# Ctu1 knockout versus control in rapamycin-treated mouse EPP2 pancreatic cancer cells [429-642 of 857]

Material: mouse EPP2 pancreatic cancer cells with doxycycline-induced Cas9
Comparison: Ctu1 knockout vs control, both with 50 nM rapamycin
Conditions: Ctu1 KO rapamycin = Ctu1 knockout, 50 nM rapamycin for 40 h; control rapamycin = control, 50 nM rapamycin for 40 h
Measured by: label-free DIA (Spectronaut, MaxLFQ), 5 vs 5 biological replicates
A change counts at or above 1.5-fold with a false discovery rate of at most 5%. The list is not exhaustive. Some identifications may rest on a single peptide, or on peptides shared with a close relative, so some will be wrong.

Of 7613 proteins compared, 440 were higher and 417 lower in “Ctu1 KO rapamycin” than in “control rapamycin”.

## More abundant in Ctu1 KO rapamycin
Slc25a46 (Mitochondrial outer membrane protein SLC25A46): 1.7-fold
Gnpda1 (Glucosamine-6-phosphate deaminase 1): 1.7-fold
Jup (Junction plakoglobin): 1.7-fold
Pepd (Xaa-Pro dipeptidase): 1.7-fold
Tom1 (Target of Myb1 membrane trafficking protein): 1.7-fold
Glce (D-glucuronyl C5-epimerase): 1.7-fold
Skt (Sickle tail protein): 1.7-fold
Tex264 (Testis-expressed protein 264 homolog): 1.7-fold
Lmo7 (LIM domain only 7): 1.7-fold
ENSEMBL:ENSBTAP00000018574 (taurus) 55 kDa protein): 1.7-fold
Sars1 (Serine--tRNA ligase, cytoplasmic): 1.7-fold
Qpctl (Glutaminyl-peptide cyclotransferase-like protein): 1.7-fold
Cyb5r3 (NADH-cytochrome b5 reductase 3): 1.7-fold
Phgdh (D-3-phosphoglycerate dehydrogenase): 1.7-fold
Trim65 (E3 ubiquitin-protein ligase TRIM65): 1.7-fold
Slc35a2 (UDP-galactose translocator): 1.7-fold
Adam9 (Disintegrin and metalloproteinase domain-containing protein 9): 1.7-fold
Atp11a (Phospholipid-transporting ATPase IH): 1.7-fold
Zfyve1 (Zinc finger FYVE domain-containing protein 1): 1.7-fold
Mtch1 (Mitochondrial carrier homolog 1): 1.7-fold
Rin2 (Ras and Rab interactor 2): 1.7-fold
Mthfd2 (Bifunctional methylenetetrahydrofolate dehydrogenase/cyclohydrolase, mitochondrial): 1.7-fold
Esyt2 (Extended synaptotagmin-2): 1.7-fold
Yars1 (Tyrosine--tRNA ligase, cytoplasmic): 1.7-fold
Ppip5k1 (Inositol hexakisphosphate and diphosphoinositol-pentakisphosphate kinase 1): 1.7-fold
Tor3a (Torsin-3A): 1.7-fold
Gsn (Gelsolin): 1.7-fold
Hsd17b11 (Estradiol 17-beta-dehydrogenase 11): 1.7-fold
Dpagt1 (UDP-N-acetylglucosamine--dolichyl-phosphate N-acetylglucosaminephosphotransferase): 1.7-fold
Synrg (Synergin gamma): 1.7-fold
Slc1a4 (Neutral amino acid transporter A): 1.7-fold
Eogt (EGF domain-specific O-linked N-acetylglucosamine transferase): 1.7-fold
Ttc7a (Tetratricopeptide repeat protein 7A): 1.7-fold
Myo1c (Unconventional myosin-Ic): 1.7-fold
Piezo1 (Piezo-type mechanosensitive ion channel component 1): 1.7-fold
Apba3 (Amyloid-beta A4 precursor protein-binding family A member 3): 1.7-fold
Itga6 (Integrin alpha-6): 1.7-fold
Nudt18 (8-oxo-dGDP phosphatase NUDT18): 1.7-fold
Abtb3 (Ankyrin repeat- and BTB/POZ domain-containing protein 3): 1.7-fold
Synj1 (Synaptojanin-1): 1.7-fold
Cpt1a (Carnitine O-palmitoyltransferase 1, liver isoform): 1.7-fold
Suox (Sulfite oxidase, mitochondrial): 1.7-fold
Cavin2 (Caveolae-associated protein 2): 1.7-fold
Gramd4 (GRAM domain-containing protein 4): 1.7-fold
Man1c1 (alpha-1,2-Mannosidase): 1.7-fold
Myo1e (Unconventional myosin-Ie): 1.7-fold
Eif6 (Eukaryotic translation initiation factor 6): 1.7-fold
Cdc42bpb (Serine/threonine-protein kinase MRCK beta): 1.7-fold
Sft2d2 (Vesicle transport protein SFT2B): 1.7-fold
Slc7a5 (Large neutral amino acids transporter small subunit 1): 1.7-fold
Lrrc8d (Volume-regulated anion channel subunit LRRC8D): 1.7-fold
Ecm1 (Extracellular matrix protein 1): 1.6-fold
Adam15 (Disintegrin and metalloproteinase domain-containing protein 15): 1.6-fold
S100a11 (Protein S100-A11): 1.6-fold
Lhpp (Phospholysine phosphohistidine inorganic pyrophosphate phosphatase): 1.6-fold
Mthfr (Methylenetetrahydrofolate reductase (NADPH)): 1.6-fold
ENSEMBL:ENSBTAP00000016046 (taurus) similar to fibulin-1 C isoform 1): 1.6-fold
Cdh2 (Cadherin-2): 1.6-fold
Atp9b (Probable phospholipid-transporting ATPase IIB): 1.6-fold
Hmox1 (Heme oxygenase 1): 1.6-fold
Cr1l (Complement component receptor 1-like protein): 1.6-fold
Bcat1 (Branched-chain-amino-acid aminotransferase, cytosolic): 1.6-fold
Lamtor4 (Ragulator complex protein LAMTOR4): 1.6-fold
Itpr2 (Inositol 1,4,5-trisphosphate-gated calcium channel ITPR2): 1.6-fold
Arhgap22 (Rho GTPase-activating protein 22): 1.6-fold
Gba1 (Lysosomal acid glucosylceramidase): 1.6-fold
S100a1 (Protein S100-A1): 1.6-fold
Wdr13 (WD repeat-containing protein 13): 1.6-fold
Triobp (TRIO and F-actin-binding protein): 1.6-fold
2200002D01Rik (RIKEN cDNA 2200002D01 gene): 1.6-fold
Mfn2 (Mitofusin-2): 1.6-fold
Atf4 (Cyclic AMP-dependent transcription factor ATF-4): 1.6-fold
Poglut3 (Protein O-glucosyltransferase 3): 1.6-fold
Rnf14 (E3 ubiquitin-protein ligase RNF14): 1.6-fold
Capn2 (Calpain-2 catalytic subunit): 1.6-fold
Camk2d (Calcium/calmodulin-dependent protein kinase type II subunit delta): 1.6-fold
Gnpda2 (Glucosamine-6-phosphate deaminase 2): 1.6-fold
Slc3a2 (Amino acid transporter heavy chain SLC3A2): 1.6-fold
Eef2k (Eukaryotic elongation factor 2 kinase): 1.6-fold
Atg12 (Ubiquitin-like protein ATG12): 1.6-fold
Cyp4f16 (Cytochrome P450 CYP4F16): 1.6-fold
Pde5a (cGMP-specific 3',5'-cyclic phosphodiesterase): 1.6-fold
Sirt5 (NAD-dependent protein deacylase sirtuin-5, mitochondrial): 1.6-fold
Ap3m2 (AP-3 complex subunit mu-2): 1.6-fold
Lclat1 (Lysocardiolipin acyltransferase 1): 1.6-fold
Arl4c (ADP-ribosylation factor-like protein 4C): 1.6-fold
Flad1 (FAD synthase): 1.6-fold
Map3k5 (Mitogen-activated protein kinase kinase kinase 5): 1.6-fold
Yipf5 (Protein YIPF5): 1.6-fold
Acot8 (Acyl-coenzyme A thioesterase 8): 1.6-fold
Aco2 (Aconitate hydratase, mitochondrial): 1.6-fold
Atp13a1 (Endoplasmic reticulum transmembrane helix translocase): 1.6-fold
Mfsd10 (Major facilitator superfamily domain-containing protein 10): 1.6-fold
Septin8 (Septin-8): 1.6-fold
Akap8l (A-kinase anchor protein 8-like): 1.6-fold
Nbeal1 (Neurobeachin like 1): 1.6-fold
Irs1 (Insulin receptor substrate 1): 1.6-fold
Wars1 (Tryptophan--tRNA ligase, cytoplasmic): 1.6-fold
Taok3 (Serine/threonine-protein kinase TAO3): 1.6-fold
Wdr47 (WD repeat-containing protein 47): 1.6-fold
Golt1b (Vesicle transport protein GOT1B): 1.6-fold
Pdia5 (Protein disulfide-isomerase A5): 1.6-fold
Capg (Macrophage-capping protein): 1.6-fold
Ahnak2 (AHNAK nucleoprotein 2): 1.6-fold
Msrb3 (Methionine-R-sulfoxide reductase B3, mitochondrial): 1.6-fold
Mthfd1l (Monofunctional C1-tetrahydrofolate synthase, mitochondrial): 1.6-fold
Ero1a (ERO1-like protein alpha): 1.6-fold

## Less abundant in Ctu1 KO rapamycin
Terf1 (Telomeric repeat-binding factor 1): 1.7-fold
Acin1 (Apoptotic chromatin condensation inducer in the nucleus): 1.7-fold
Eif5 (Eukaryotic translation initiation factor 5): 1.7-fold
Rbbp7 (Histone-binding protein RBBP7): 1.7-fold
Spc25 (Kinetochore protein Spc25): 1.7-fold
Jade3 (Protein Jade-3): 1.7-fold
Cdk1 (Cyclin-dependent kinase 1): 1.7-fold
Rnf138 (E3 ubiquitin-protein ligase RNF138): 1.7-fold
Lrp8 (Low-density lipoprotein receptor-related protein 8): 1.7-fold
Ngrn (Neugrin): 1.7-fold
Fignl1 (Fidgetin-like protein 1): 1.7-fold
Plk1 (Serine/threonine-protein kinase PLK1): 1.7-fold
Srsf1 (Serine/arginine-rich splicing factor 1): 1.7-fold
Bud13 (BUD13 homolog): 1.7-fold
Tcf3 (Transcription factor E2-alpha): 1.7-fold
Nudt16l1 (Tudor-interacting repair regulator protein): 1.7-fold
Eif3j1 (Eukaryotic translation initiation factor 3 subunit J-A): 1.7-fold
Klhdc10 (Kelch domain-containing protein 10): 1.7-fold
Srrm2 (Serine/arginine repetitive matrix protein 2): 1.7-fold
Rnf4 (E3 ubiquitin-protein ligase RNF4): 1.7-fold
Timeless (Protein timeless homolog): 1.7-fold
Fbxo21 (F-box only protein 21): 1.7-fold
Zc3h13 (Zinc finger CCCH domain-containing protein 13): 1.7-fold
Ppig (Peptidyl-prolyl cis-trans isomerase G): 1.7-fold
Rad54b (DNA repair and recombination protein RAD54B): 1.7-fold
Cenpu (Centromere protein U): 1.7-fold
Mga (MAX gene-associated protein): 1.7-fold
Bub1b (Mitotic checkpoint serine/threonine-protein kinase BUB1 beta): 1.7-fold
Skp2 (S-phase kinase-associated protein 2): 1.7-fold
Gemin8 (Gem-associated protein 8): 1.7-fold
Ssbp4 (Single stranded DNA binding protein 4): 1.7-fold
Ccdc59 (Thyroid transcription factor 1-associated protein 26): 1.7-fold
Nuf2 (Kinetochore protein Nuf2): 1.6-fold
Hlx (H2.0-like homeobox protein): 1.6-fold
Tyms (Thymidylate synthase): 1.6-fold
Chchd5 (Coiled-coil-helix-coiled-coil-helix domain-containing protein 5): 1.6-fold
Tst (Thiosulfate sulfurtransferase): 1.6-fold
Brip1 (Fanconi anemia group J protein homolog): 1.6-fold
Flt1 (Vascular endothelial growth factor receptor 1): 1.6-fold
Donson (Protein downstream neighbor of Son): 1.6-fold
Paip2 (Polyadenylate-binding protein-interacting protein 2): 1.6-fold
Rlf (Rearranged L-myc fusion sequence): 1.6-fold
Aurka (Aurora kinase A): 1.6-fold
Polr2f (DNA-directed RNA polymerases I, II, and III subunit RPABC2): 1.6-fold
Fanci (Fanconi anemia group I protein homolog): 1.6-fold
Srrm1 (Serine/arginine repetitive matrix protein 1): 1.6-fold
Arhgap19 (Rho GTPase-activating protein 19): 1.6-fold
Nom1 (Nucleolar MIF4G domain-containing protein 1): 1.6-fold
Hmmr (Hyaluronan mediated motility receptor): 1.6-fold
Rbmxl1 (RNA binding motif protein, X-linked-like-1): 1.6-fold
Grpel2 (GrpE protein homolog 2, mitochondrial): 1.6-fold
Rbm8a (RNA-binding protein 8A): 1.6-fold
Gins1 (DNA replication complex GINS protein PSF1): 1.6-fold
Ets1 (Protein C-ets-1): 1.6-fold
Cwc22 (Pre-mRNA-splicing factor CWC22 homolog): 1.6-fold
Utp11 (Probable U3 small nucleolar RNA-associated protein 11): 1.6-fold
Trim27 (Zinc finger protein RFP): 1.6-fold
Mmtag2 (Multiple myeloma tumor-associated protein 2 homolog): 1.6-fold
Nsl1 (Kinetochore-associated protein NSL1 homolog): 1.6-fold
Prp4k (Serine/threonine-protein kinase PRP4 homolog): 1.6-fold
Pbk (Lymphokine-activated killer T-cell-originated protein kinase): 1.6-fold
Cep55 (Centrosomal protein of 55 kDa): 1.6-fold
Ccnb2 (G2/mitotic-specific cyclin-B2): 1.6-fold
Crnkl1 (Crooked neck-like protein 1): 1.6-fold
Psmc3ip (Homologous-pairing protein 2 homolog): 1.6-fold
Zc3h14 (Zinc finger CCCH domain-containing protein 14): 1.6-fold
Asf1a (Histone chaperone ASF1A): 1.6-fold
Esf1 (ESF1 homolog): 1.6-fold
Sgo2a (Shugoshin 2A): 1.6-fold
Mus81 (Structure-specific endonuclease subunit MUS81): 1.6-fold
Mpnd (MPN domain-containing protein): 1.6-fold
Fbxl6 (F-box/LRR-repeat protein 6): 1.6-fold
Rfxap (Regulatory factor X-associated protein): 1.6-fold
Zfp395 (Zinc finger protein 395): 1.6-fold
Suz12 (Polycomb protein Suz12): 1.6-fold
Rrm1 (Ribonucleoside-diphosphate reductase large subunit): 1.6-fold
Zscan12 (Zinc finger and SCAN domain-containing protein 12): 1.6-fold
Depdc1a (DEP domain-containing protein 1A): 1.6-fold
Sil1 (Nucleotide exchange factor SIL1): 1.6-fold
Aurkb (Aurora kinase B): 1.6-fold
Ttyh3 (Protein tweety homolog 3): 1.6-fold
Bub1 (Mitotic checkpoint serine/threonine-protein kinase BUB1): 1.6-fold
Pole (DNA polymerase epsilon catalytic subunit A): 1.6-fold
Apbb1 (Amyloid beta precursor protein binding family B member 1): 1.6-fold
Pimreg (Protein PIMREG): 1.6-fold
Ccdc12 (Coiled-coil domain-containing protein 12): 1.6-fold
Qser1 (Glutamine and serine-rich protein 1): 1.6-fold
Max (Protein max): 1.6-fold
Lmnb1 (Lamin-B1): 1.6-fold
Ice2 (Little elongation complex subunit 2): 1.6-fold
Hat1 (Histone acetyltransferase type B catalytic subunit): 1.6-fold
Fam32a (Protein FAM32A): 1.6-fold
Ppm1g (Protein phosphatase 1G): 1.6-fold
Sdc1 (Syndecan-1): 1.6-fold
Clk3 (Dual specificity protein kinase CLK3): 1.6-fold
Hirip3 (HIRA-interacting protein 3): 1.6-fold
Cacybp (Calcyclin-binding protein): 1.6-fold
Pdx1 (Pancreas/duodenum homeobox protein 1): 1.6-fold
Myc (Myc proto-oncogene protein): 1.6-fold
Zfc3h1 (Zinc finger, C3H1-type containing): 1.6-fold
Taf7 (Transcription initiation factor TFIID subunit 7): 1.6-fold
Rnaseh2a (Ribonuclease H2 subunit A): 1.6-fold
Nufip1 (FMR1-interacting protein NUFIP1): 1.6-fold
Cox7c (Cytochrome c oxidase subunit 7C, mitochondrial): 1.6-fold
Isy1 (Pre-mRNA-splicing factor ISY1 homolog): 1.6-fold
Dhx40 (Probable ATP-dependent RNA helicase DHX40): 1.6-fold
Hmgb3 (High mobility group protein B3): 1.6-fold